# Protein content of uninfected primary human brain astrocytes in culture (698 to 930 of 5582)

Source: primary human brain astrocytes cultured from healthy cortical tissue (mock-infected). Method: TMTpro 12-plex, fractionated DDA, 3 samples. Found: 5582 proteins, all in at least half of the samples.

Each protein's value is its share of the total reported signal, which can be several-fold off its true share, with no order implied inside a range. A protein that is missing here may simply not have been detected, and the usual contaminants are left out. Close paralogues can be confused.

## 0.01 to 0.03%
  ABCC1
  ABHD10
  ACIN1
  ACOT7
  ACOX1
  AHCY
  AIFM1
  AIMP1
  AKR1A1
  ALDH1A1
  ALDH6A1
  ALYREF
  AP1M1
  API5
  ARHGDIA
  ARL6IP1
  ARPC3
  ARPC5
  ARSB
  ATIC
  ATP1B1
  ATP2B4
  ATP5IF1
  ATP6V0D1
  ATP6V1E1
  BUB3
  CALM3
  CAMK2D
  CAPG
  CAPNS1
  CAPZA1
  CASK
  CAST
  CBX3
  CCAR2
  CCDC47
  CD59
  CDC37
  CDC42BPB
  CEMIP
  CHD4
  CHID1
  COL12A1
  COL6A3
  COX5A
  CPT1A
  CRAT
  CTSZ
  CUL4B
  DDX21
  DNAJC13
  EHD1
  EIF3D
  EIF3E
  EIF3I
  EIF3L
  EIF4B
  EIF4H
  EIF5B
  ELOB
  ENAH
  ENAM
  EPB41L2
  EPB41L3
  ESYT2
  FAM120A
  FAM3C
  FARP1
  FARSB
  FAT1
  FLOT1
  FSTL1
  FTL
  FUCA1
  FUS
  FXR1
  GATD3B
  GBP1
  GJA1
  GNAS
  GOLGA4
  GPC4
  GSTK1
  GSTO1
  GTF2I
  H2AC6
  H3-7
  HDGF
  HDGFL2
  HEXA
  HMGA1
  HNRNPH3
  HNRNPUL1
  HSD17B10
  HTRA1
  IGFBP7
  IPO5
  ITGA5
  JUP
  KDELR1
  KHDRBS1
  LACTB
  LGMN
  LIMS1
  LMCD1
  LMOD1
  LNPEP
  LTA4H
  MAN2A1
  MAP1A
  MAPRE1
  MAT2A
  MELTF
  MGST3
  MMUT
  MT-CO2
  MTHFD1L
  MYO6
  NARS1
  NBAS
  NCKAP1
  NDUFA9
  NDUFS2
  NDUFV1
  NME1
  NNMT
  NOLC1
  NOP58
  NPTN
  NRP2
  NT5DC3
  NUCB1
  NUDT21
  NUP155
  NUP98
  OCIAD2
  PAFAH1B1
  PAICS
  PALM2AKAP2
  PARVA
  PCK2
  PCNA
  PDHB
  PLAT
  PMPCA
  PMPCB
  PNN
  POFUT2
  PON2
  POR
  PPA1
  PRDX2
  PRKCA
  PSMA2
  PSMB1
  PSMB7
  PSMC2
  PTGFRN
  PUF60
  RBM12
  RBM14
  RBM25
  RCN2
  RCN3
  RHOA
  RNH1
  RPL27A
  RPL29
  RPL30
  RPL9
  RPS27A
  RSL1D1
  RUVBL2
  SACM1L
  SART1
  SCFD1
  SEC23A
  SEC63
  SERPINB6
  SET
  SFXN3
  SLC25A13
  SLC25A4
  SLC2A1
  SLC39A7
  SMC1A
  SNRPA
  SORT1
  SPECC1
  SRP14
  SRPRB
  SRRM2
  SRSF7
  ST13
  STEAP3
  STOML2
  SUB1
  SUN2
  SUPT16H
  SYNE1
  SYNE2
  TAF15
  TCERG1
  TFAM
  TJP1
  TM9SF2
  TM9SF3
  TMED9
  TMX1
  TOR1AIP1
  TP53BP1
  TPD52L2
  TPP2
  TPT1
  TRA2B
  TRMT10C
  TSPO
  U2AF2
  UBAP2L
  UBXN4
  UFL1
  UGGT2
  UQCRB
  UQCRFS1
  USP14
  USP5
  VAPB
  VCAN
  VPS35
  WARS1
  XPO1
  YWHAG
  YWHAQ